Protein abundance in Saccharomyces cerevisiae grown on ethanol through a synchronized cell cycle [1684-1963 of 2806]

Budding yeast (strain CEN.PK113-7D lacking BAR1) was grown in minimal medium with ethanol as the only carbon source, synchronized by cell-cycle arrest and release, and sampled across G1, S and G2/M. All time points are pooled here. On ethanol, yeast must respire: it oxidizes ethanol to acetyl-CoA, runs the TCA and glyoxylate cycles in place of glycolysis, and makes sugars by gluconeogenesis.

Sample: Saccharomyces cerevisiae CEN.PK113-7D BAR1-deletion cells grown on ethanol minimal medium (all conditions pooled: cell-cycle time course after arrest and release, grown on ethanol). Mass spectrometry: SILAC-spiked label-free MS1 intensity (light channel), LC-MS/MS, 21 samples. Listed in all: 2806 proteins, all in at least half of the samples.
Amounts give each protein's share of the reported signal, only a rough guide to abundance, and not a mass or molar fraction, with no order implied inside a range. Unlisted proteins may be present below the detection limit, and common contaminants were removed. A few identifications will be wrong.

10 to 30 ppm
ATPase family gene 2 protein (AFG2) [P32794]; ADP-ribosylation factor GTPase-activating protein effector protein 2 (AGE2) [P40529]; Altered inheritance of mitochondria protein 36, mitochondrial (AIM36) [Q03798]; Altered inheritance of mitochondria protein 6 (AIM6) [Q07716]; Ribosome biogenesis protein ALB1 (ALB1) [P47019]; Mannan polymerase II complex ANP1 subunit (ANP1) [P32629]; Actin-related protein 2/3 complex subunit 4 (ARC19) [P33204]; ADP-ribosylation factor-like protein 1 (ARL1) [P38116]; Vacuolar serine-type carboxypeptidase ATG42 (ATG42) [P38109]; Mitofissin (ATG44) [Q2V2P4]; Iron-sulfur clusters transporter ATM1, mitochondrial (ATM1) [P40416]; Mitochondrial ATPase complex subunit ATP10 (ATP10) [P18496]; Protein BCH1 (BCH1) [Q05029]; Alkyl/aryl-sulfatase BDS1 (BDS1) [Q08347]; Bud emergence protein 1 (BEM1) [P29366]; Bud neck protein 5 (BNI5) [P53890]; BolA-like protein 1 (BOL1) [Q3E793]; BolA-like protein 2 (BOL2) [P53082]; 18S rRNA (guanine(1575)-N(7))-methyltransferase (BUD23) [P25627]; Negative cofactor 2 complex subunit alpha (BUR6) [P40096]; Coenzyme A biosynthesis protein 3 (CAB3) [P36076]; Cap-associated protein CAF20 (CAF20) [P12962].
rRNA-processing protein CGR1 (CGR1) [P53188]; Phosphatidylethanolamine N-methyltransferase (CHO2) [P05374]; Histone H2A.Z-specific chaperone CHZ1 (CHZ1) [P40019]; Cytosolic iron-sulfur protein assembly protein 1 (CIA1) [Q05583]; Casein kinase II subunit beta (CKB1) [P43639]; Serine/threonine-protein kinase CLA4 (CLA4) [P48562]; mRNA cleavage and polyadenylation factor CLP1 (CLP1) [Q08685]; COX assembly mitochondrial protein (CMC1) [P36064]; Cytochrome c oxidase assembly factor 1 (COA1) [P40452]; 2-methoxy-6-polyprenyl-1,4-benzoquinol methylase, mitochondrial (COQ5) [P49017]; Cytochrome c oxidase-assembly factor COX23, mitochondrial (COX23) [P38824]; Peptidyl-prolyl cis-trans isomerase CYP7 (CPR7) [P47103]; Congo red hypersensitive protein 1 (CRH1) [P53301]; DNA polymerase alpha-binding protein (CTF4) [Q01454]; Endochitinase (CTS1) [P29029]; CUE domain-containing protein CUE4 (CUE4) [Q04201]; Cell wall protein CWP1 (CWP1) [P28319]; Holocytochrome-c synthase (CYC3) [P06182]; ATP-dependent RNA helicase DBP8 (DBP8) [P38719]; mRNA-decapping enzyme subunit 1 (DCP1) [Q12517]; Broad-range acid phosphatase DET1 (DET1) [Q99288]; Dimethyladenosine transferase (DIM1) [P41819].
U3 small nucleolar RNA-associated protein 12 (DIP2) [Q12220]; Protein DOS2 (DOS2) [P54858]; Peroxiredoxin DOT5 (DOT5) [P40553]; 2-(3-amino-3-carboxypropyl)histidine synthase subunit 2 (DPH2) [P32461]; Probable di- and tripeptidase DUG2 (DUG2) [P38149]; Chromatin modification-related protein EAF1 (EAF1) [Q06337]; Protein ECM21 (ECM21) [P38167]; Proteasome component ECM29 (ECM29) [P38737]; ER membrane protein complex subunit 1 (EMC1) [P25574]; Endoplasmic reticulum membrane protein complex subunit 10 (EMC10) [Q12025]; Protein EMP47 (EMP47) [P43555]; Essential for maintenance of the cell wall protein 1 (EMW1) [P42842]; 3-keto-steroid reductase ERG27 (ERG27) [Q12452]; Protein ERP2 (ERP2) [P39704]; Mitochondrial FAD-linked sulfhydryl oxidase ERV1 (ERV1) [P27882]; ER-derived vesicles protein ERV46 (ERV46) [P39727]; Long-chain-fatty-acid--CoA ligase 3 (FAA3) [P39002]; Fructose-2,6-bisphosphatase (FBP26) [P32604]; Iron transport multicopper oxidase FET5 (FET5) [P43561]; Pre-mRNA polyadenylation factor FIP1 (FIP1) [P45976]; Putative redox protein FMP46, mitochondrial (FMP46) [P36141]; Silencing boundary-establishment protein FUB1 (FUB1) [P25659].
ATP-dependent helicase FUN30 (FUN30) [P31380]; Small ribosomal subunit protein mS41 (FYV4) [P38783]; tRNA (adenine(58)-N(1))-methyltransferase non-catalytic subunit TRM6 (GCD10) [P41814]; Translation initiation factor eIF2B subunit alpha (GCN3) [P14741]; NADP-specific glutamate dehydrogenase 2 (GDH3) [P39708]; Glycerol-3-phosphate O-acyltransferase 2 (GPT2) [P36148]; GRASP65 homolog protein 1 (GRH1) [Q04410]; Monothiol glutaredoxin-4 (GRX4) [P32642]; Histone acetyltransferase type B catalytic subunit (HAT1) [Q12341]; Histone deacetylase HDA1 (HDA1) [P53973]; Uroporphyrinogen-III synthase (HEM4) [P06174]; Protein HLJ1 (HLJ1) [P48353]; Bis(5'-adenosyl)-triphosphatase (HNT2) [P49775]; Protein HSH49 (HSH49) [Q99181]; Cell wall mannoprotein HSP150 (HSP150) [P32478]; NAD-dependent protein deacetylase HST2 (HST2) [P53686]; High-affinity hexose transporter HXT7 (HXT7/HXT6) [P39004]; Ino eighty subunit 5 (IES5) [P40060]; Translation initiation factor IF-2, mitochondrial (IFM1) [P25038]; mRNA stability protein IGO1 (IGO1) [P53897]; Inosine-5'-monophosphate dehydrogenase 2 (IMD2) [P38697]; U3 small nucleolar ribonucleoprotein protein IMP3 (IMP3) [P32899].
U3 small nucleolar ribonucleoprotein protein IMP4 (IMP4) [P53941]; Inositol monophosphatase 1 (INM1) [P38710]; Polyphosphatidylinositol phosphatase INP52 (INP52) [P50942]; Polyphosphatidylinositol phosphatase INP53 (INP53) [Q12271]; IMP-specific 5'-nucleotidase 1 (ISN1) [Q99312]; Intrastrand cross-link recognition protein (IXR1) [P33417]; Protein KTI12 (KTI12) [P34253]; Probable mannosyltransferase KTR3 (KTR3) [P38130]; Serine palmitoyltransferase 1 (LCB1) [P25045]; RNA polymerase-associated protein LEO1 (LEO1) [P38439]; Peroxisomal membrane protein LPX1 (LPX1) [Q12405]; Exosome complex protein LRP1 (LRP1) [P38801]; Target of rapamycin complex subunit LST8 (LST8) [P41318]; Inner membrane mitoribosome receptor MBA1, mitochondrial (MBA1) [P38300]; DNA replication licensing factor MCM2 (MCM2) [P29469]; DNA replication licensing factor MCM3 (MCM3) [P24279]; Malonyl CoA-acyl carrier protein transacylase, mitochondrial (MCT1) [Q12283]; Putative mitochondrial cysteine synthase (MCY1) [P53206]; Protein MEH1 (MEH1) [Q02205]; MICOS complex subunit MIC10 (MIC10) [Q96VH5]; Alpha-1,3-mannosyltransferase MNN1 (MNN1) [P39106]; Probable alpha-1,6-mannosyltransferase MNN11 (MNN11) [P46985].
Alpha-1,2-mannosyltransferase MNN2 (MNN2) [P38069]; Mitochondrial pyruvate carrier 2 (MPC2) [P38857]; U3 small nucleolar RNA-associated protein MPP10 (MPP10) [P47083]; Large ribosomal subunit protein mL54 (MRPL37) [P36532]; Large ribosomal subunit protein uL29m (MRPL4) [P36517]; Mitochondrial RNA-splicing protein MRS1 (MRS1) [P07266]; Putative aldehyde dehydrogenase-like protein YHR039C (MSC7) [P38694]; Aspartate--tRNA ligase, mitochondrial (MSD1) [P15179]; DNA mismatch repair protein MSH6 (MSH6) [Q03834]; Phosphatidylinositol 4-phosphate 5-kinase MSS4 (MSS4) [P38994]; Threonine--tRNA ligase, mitochondrial (MST1) [P07236]; Sorting nexin MVP1 (MVP1) [P40959]; Non-histone protein 10 (NHP10) [Q03435]; Non-histone chromosomal protein 6B (NHP6B) [P11633]; NAD(P)H-hydrate epimerase (NNR1) [P40165]; Nucleolar complex protein 4 (NOC4) [Q06512]; Nucleolar complex protein 14 (NOP14) [Q99207]; Phosphatidylglycerol/phosphatidylinositol transfer protein (NPC2) [Q12408]; Nucleoporin NUP1 (NUP1) [P20676]; Nucleoporin NUP116/NSP116 (NUP116) [Q02630]; Nucleoporin NUP157 (NUP157) [P40064]; Nucleoporin NUP53 (NUP53) [Q03790].
Nucleoporin NUP82 (NUP82) [P40368]; Mitochondrial intermediate peptidase (OCT1) [P35999]; Oxysterol-binding protein homolog 2 (OSH2) [Q12451]; OTU domain-containing protein 2 (OTU2) [P38747]; EKC/KEOPS complex subunit PCC1 (PCC1) [Q3E833]; Choline-phosphate cytidylyltransferase (PCT1) [P13259]; Pyruvate decarboxylase isozyme 2 (PDC5) [P16467]; Pleiotropic ABC efflux transporter of multiple drugs (PDR5) [P33302]; Peroxisomal membrane protein PEX14 (PEX14) [P53112]; Mitochondrial phosphate carrier protein 2 (PIC2) [P40035]; [PSI+] inducibility protein 3 (PIN3) [Q06449]; DNA polymerase delta catalytic subunit (POL3) [P15436]; NADH kinase POS5, mitochondrial (POS5) [Q06892]; Serine/threonine-protein phosphatase PP2A-2 catalytic subunit (PPH22) [P23595]; Phosphoribomutase (PRM15) [Q03262]; Ribose-phosphate pyrophosphokinase 2 (PRS2) [P38620]; Phosphatidylserine decarboxylase proenzyme 1, mitochondrial (PSD1) [P39006]; Importin subunit beta-3 (PSE1) [P32337]; Protein PSP1 (PSP1) [P50896]; Protein phosphatase 2C homolog 1 (PTC1) [P35182]; Protein PTI1 (PTI1) [P39927]; Pumilio homology domain family member 4 (PUF4) [P25339].
Flap endonuclease 1 (RAD27) [P26793]; Ras-like protein 1 (RAS1) [P01119]; RNA polymerase II-associated protein RBA50 (RBA50) [Q04418]; Resistance to glucose repression protein 1 (REG1) [Q00816]; RHO GTPase-activating protein RGD1 (RGD1) [P38339]; GTP-binding protein RHO5 (RHO5) [P53879]; Pre-rRNA-processing protein RIX1 (RIX1) [P38883]; Ribosome biogenesis ATPase RIX7 (RIX7) [Q07844]; mRNA 3'-end-processing protein RNA14 (RNA14) [P25298]; DNA-directed RNA polymerase I subunit RPA14 (RPA14) [P50106]; DNA-directed RNA polymerases I, II, and III subunit RPABC3 (RPB8) [P20436]; DNA-directed RNA polymerase III subunit RPC4 (RPC53) [P25441]; Histone deacetylase RPD3 (RPD3) [P32561]; Ribosomal RNA-processing protein 17 (RRP17) [Q04031]; Exosome complex component RRP43 (RRP43) [P25359]; Regulator of ribosome biosynthesis (RRS1) [Q08746]; Ribosome assembly protein 3 (RSA3) [Q05942]; Chromatin structure-remodeling complex protein RSC3 (RSC3) [Q06639]; Large ribosomal subunit protein bL36m (RTC6) [O14464]; Regulator of Ty1 transposition protein 102 (RTT102) [P53330]; Histone chaperone RTT106 (RTT106) [P40161]; Transcriptional regulatory protein RXT2 (RXT2) [P38255].
Protein transport protein SBH1 (SBH1) [P52870]; Probable family 17 glucosidase SCW10 (SCW10) [Q04951]; Protein SDA1 (SDA1) [P53313]; ADP-ribosylation factor guanine nucleotide-exchange factor SEC7 (SEC7) [P11075]; Putative guanine nucleotide-exchange factor SED4 (SED4) [P25365]; Protein SGM1 (SGM1) [P47166]; Superkiller protein 3 (SKI3) [P17883]; Serine/threonine-protein kinase SKY1 (SKY1) [Q03656]; Phosphatidylinositol 4,5-bisphosphate-binding protein SLM1 (SLM1) [P40485]; Mitogen-activated protein kinase SLT2/MPK1 (SLT2) [Q00772]; Structural maintenance of chromosomes protein 3 (SMC3) [P47037]; Vacuolar-sorting protein SNF7 (SNF7) [P39929]; Pyridoxal 5'-phosphate synthase subunit SNO1 (SNO1) [Q03144]; Protein SNQ2 (SNQ2) [P32568]; Sorting nexin-4 (SNX4) [P47057]; Protein SOP4 (SOP4) [P39543]; Protein SPA2 (SPA2) [P23201]; Sporulation protein 24 (SPO24) [Q3E752]; Peroxisomal 2,4-dienoyl-CoA reductase SPS19 [(3E)-enoyl-CoA-producing] (SPS19) [P32573]; Transcription elongation factor SPT4 (SPT4) [P32914]; Mediator of RNA polymerase II transcription subunit 20 (SRB2) [P34162]; Signal recognition particle subunit SRP72 (SRP72) [P38688].
Ribosome biogenesis protein SSF2 (SSF2) [Q12153]; Serine/threonine-protein kinase STE20 (STE20) [Q03497]; Guanine nucleotide-binding protein subunit beta (STE4) [P18851]; Threonylcarbamoyl-AMP synthase (SUA5) [P32579]; Transcription initiation factor IIB (SUA7) [P29055]; Protein SUR7 (SUR7) [P54003]; Styryl dye vacuolar localization protein 3 (SVL3) [Q03088]; SWI/SNF complex subunit SWI3 (SWI3) [P32591]; Dolichyl-diphosphooligosaccharide--protein glycosyltransferase subunit SWP1 (SWP1) [Q02795]; SMY2 homolog 2 (SYH1) [Q02875]; SAGA complex/transcription factor TFIID complex subunit TAF10 (TAF10) [Q12030]; Transcription initiation factor TFIID subunit 4 (TAF4) [P50105]; SAGA complex/transcription factor TFIID complex subunit TAF5 (TAF5) [P38129]; tRNA threonylcarbamoyladenosine dehydratase 1 (TCD1) [P38756]; Mitochondrial import inner membrane translocase subunit TIM21 (TIM21) [P53220]; Type 2A phosphatase activator TIP41 (TIP41) [Q12199]; Translation machinery-associated protein 17 (TMA17) [Q12513]; Translation machinery-associated protein 64 (TMA64) [Q04600]; Probable circularly permuted 1,3-beta-glucanase YJL171C (TOH1) [P46992]; E3 ubiquitin-protein ligase TOM1 (TOM1) [Q03280]; cAMP-dependent protein kinase type 3 (TPK3/TPK1) [P05986]; High-affinity potassium transport protein (TRK1) [P12685].
tRNA (guanine(9)-N1)-methyltransferase (TRM10) [Q12400]; tRNA (guanine(10)-N(2))-methyltransferase (TRM11) [Q12463]; tRNA (uracil-O(2)-)-methyltransferase (TRM44) [Q02648]; tRNA (cytidine(32)/guanosine(34)-2'-O)-methyltransferase (TRM7) [P38238]; Trafficking protein particle complex subunit 23 (TRS23) [Q03784]; 20S rRNA accumulation protein 4 (TSR4) [P25040]; Transposon Ty1-NL2 Gag-Pol polyprotein (TY1B-NL2) [Q99337]; S-adenosyl-L-methionine-dependent tRNA 4-demethylwyosine synthase (TYW1) [Q08960]; tRNA wybutosine-synthesizing protein 3 (TYW3) [P53177]; UBX domain-containing protein 7 (UBX7) [P38349]; E4 ubiquitin-protein ligase UFD2 (UFD2) [P54860]; Ubiquitin-like-specific protease 1 (ULP1) [Q02724]; Intracellular protein transport protein USO1 (USO1) [P25386]; U3 small nucleolar RNA-associated protein 10 (UTP10) [P42945]; U3 small nucleolar RNA-associated protein 11 (UTP11) [P34247]; U3 small nucleolar RNA-associated protein 14 (UTP14) [Q04500]; U3 small nucleolar RNA-associated protein 18 (UTP18) [P40362]; U3 small nucleolar RNA-associated protein 25 (UTP25) [P40498]; Enolase-phosphatase E1 (UTR4) [P32626]; Vacuolar ATPase assembly protein VMA22 (VMA22) [P38784]; Vacuolar protein sorting-associated protein 21 (VPS21) [P36017]; Vacuolar protein-sorting-associated protein 24 (VPS24) [P36095].
Vacuolar protein sorting-associated protein 27 (VPS27) [P40343]; Vacuolar protein sorting-associated protein 4 (VPS4) [P52917]; Vacuolar protein sorting-associated protein 45 (VPS45) [P38932]; Vacuolar protein sorting-associated protein 5 (VPS5) [Q92331]; Vacuolar protein sorting-associated protein 75 (VPS75) [P53853]; Verprolin (VRP1) [P37370]; UPF0768 protein YBL029C-A (YBL029C-A) [Q3E756]; Deoxyribonuclease Tat-D (YBL055C) [P34220]; Metal resistance protein YCF1 (YCF1) [P39109]; Casein kinase I homolog 2 (YCK2) [P23292]; Uncharacterized protein YCR016W (YCR016W) [P25617]; Ankyrin repeat-containing protein YCR051W (YCR051W) [P25631]; Probable gluconokinase (YDR248C) [Q03786]; ATP-dependent kinase YFH7 (YFH7) [P43591]; Uncharacterized protein YFR016C (YFR016C) [P43597]; 5'-deoxynucleotidase YGK1 (YGK1) [P53144]; Putative uncharacterized oxidoreductase YGL039W (YGL039W) [P53183]; Putative 2-hydroxyacid dehydrogenase YGL185C (YGL185C) [P53100]; Uncharacterized protein YGR111W (YGR111W) [P53265]; Putative methyltransferase YGR283C (YGR283C) [P53336]; MIP18 family protein YHR122W (YHR122W) [P38829]; Uncharacterized protein YHR127W (YHR127W) [P38833].
Putative zinc metalloproteinase YIL108W (YIL108W) [P40483]; Uncharacterized oxidoreductase YJR096W (YJR096W) [P47137]; Free methionine-R-sulfoxide reductase (YKL069W) [P36088]; Mitochondrial hydrolase YKR070W (YKR070W) [P36151]; Obg-like ATPase homolog (YLF2) [P38746]; Uncharacterized protein YLR257W (YLR257W) [Q06146]; Mitochondrial glycine transporter YMC1 (YMC1) [P32331]; UPF0659 protein YMR090W (YMR090W) [Q04304]; Uncharacterized protein YMR130W (YMR130W) [Q04223]; Uncharacterized vacuolar membrane protein YNL115C (YNL115C) [P53925]; Uncharacterized protein YOR289W (YOR289W) [Q12012]; Uncharacterized protein YPL245W (YPL245W) [Q12179]; RNA annealing protein YRA2 (YRA2) [P36036]; Protein YSC84 (YSC84) [P32793]; Tyrosine-protein phosphatase YVH1 (YVH1) [Q02256]; Mitochondrial protein import protein ZIM17 (ZIM17) [P42844].